Title: FXYD2, Sodium/potassium-transporting ATPase subunit gamma, Homo sapiens

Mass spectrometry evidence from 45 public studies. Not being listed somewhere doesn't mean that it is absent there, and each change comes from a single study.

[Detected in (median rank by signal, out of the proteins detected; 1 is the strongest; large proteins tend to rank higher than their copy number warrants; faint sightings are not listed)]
- urine	rank 390 of 2000 (5 studies, 260 to 950)
- exocrine pancreas	rank 1300 of 5800 (2 studies, 340 to 2200)
- kidney cortex	rank 1200 of 4600 (2 studies, 920 to 1500)
- kidney	rank 1100 of 3200 (5 studies, 540 to 1100)
- pancreatic islets	rank 1500 of 3600 (3 studies, 49 to 2100)
- kidney tubules	rank 1800 of 5000 (1 study)
- H1944 cells	rank 1400 of 2700 (1 study)
- proximal tubular epithelial cells	rank 2500 of 6400 (1 study)
- liver	rank 2900 of 5800 (2 studies, 1000 to 4800)
- kidney tubulointerstitium	rank 3500 of 6800 (1 study)
- pancreas	rank 3500 of 6200 (1 study)
- HepAD38 cells	rank 3000 of 4400 (1 study)
- IGROV1 cells	rank 3300 of 5200 (1 study)
- MOLT-4 cells	rank 3800 of 6100 (1 study)
- A549 cells	rank 4500 of 7900 (4 studies, 2600 to 6100)
- A549-hACE2 cells	rank 4300 of 6700 (1 study)
- A549-ACE2 cells	rank 4100 of 6000 (2 studies, 3800 to 4400)
- renal proximal tubular epithelial cells (Homo sapiens with BK polyomavirus)	rank 4300 of 6400 (1 study)
- renal proximal tubular epithelial cells	rank 4300 of 6400 (1 study)
- RC-K8 cells	rank 4800 of 7800 (1 study)
- HepG2 cells	rank 4900 of 7800 (4 studies, 4300 to 5600)

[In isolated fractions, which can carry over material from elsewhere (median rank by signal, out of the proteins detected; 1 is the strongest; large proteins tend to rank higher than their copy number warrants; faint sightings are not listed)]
- kidney tubulointerstitium, cellular fraction	rank 360 of 2000 (1 study)

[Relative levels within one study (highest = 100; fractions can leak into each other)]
- PLC/PRF/5 cells 100, Hep3B cells 23, HepG2 cells 23

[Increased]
- human H1944 lung adenocarcinoma cells grown after hormone deprivation | hydrocortisone (2.75 µM, 48 h) vs vehicle | 2.2x (n=3)
- human HCC827 lung adenocarcinoma cells | gefitinib-resistant HCC827/GR vs parental HCC827 | quantified only in GR resistant (n=3)

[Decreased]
- migrasomes purified from human 786-O renal carcinoma cells | ITM2B knockdown vs control | 1.5x (n=3)
- human A549-ACE2 cells | SARS-CoV-2 infection (24 h) vs uninfected | 1.6x (n=2)
- human A549-hACE2 cells | SARS-CoV-2 infection vs mock infection, both with DMSO | 1.4x (n=2)
- human Calu-3 lung adenocarcinoma cells | ancestral SARS-CoV-2 (3 days) vs not infected | 1.3x (n=3)
- human Calu-3 lung adenocarcinoma cells | alpha variant SARS-CoV-2 (3 days) vs not infected | 1.5x (n=3)
- human Calu-3 lung adenocarcinoma cells | ancestral SARS-CoV-2 (7 days) vs UV-inactivated ancestral virus | 2.7x (n=3)
- human Calu-3 lung adenocarcinoma cells | ancestral SARS-CoV-2 (7 days) vs not infected | 2.3x (n=3)
- human Calu-3 lung adenocarcinoma cells | alpha variant SARS-CoV-2 (7 days) vs not infected | 4.1x (n=3)
- human HepG2 cells | PRMT6 knockout vs none, both in JMJD5 knockout cells | 2.1x (n=3)
- fresh-frozen tumour tissue from patients with liver or bile duct cancers | hepatocellular carcinoma vs intrahepatic cholangiocarcinoma on normal liver | 70x (n=6)
- human NCI-H1944 lung adenocarcinoma cells | IFN-γ (24 h) vs no IFN-γ, both with negative control siRNA | 1.4x (n=3)
- human NCI-H1944 lung adenocarcinoma cells | IFN-γ (48 h) vs no IFN-γ, both with negative control siRNA | 1.9x (n=3)
- human NCI-H1944 lung adenocarcinoma cells | IFN-γ (24 h) vs no IFN-γ, both with PTP4A1 siRNA | 1.3x (n=3)
- human NCI-H1944 lung adenocarcinoma cells | IFN-γ (48 h) vs no IFN-γ, both with PTP4A1 siRNA | 1.5x (n=3)
- urine of adult people | CKD stage 5 vs CKD stage 1 | 6.1x (n=9)

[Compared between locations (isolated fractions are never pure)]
- Homo sapiens | islets vs exocrine tissue, non-pregnant | 1.7x higher (n=6)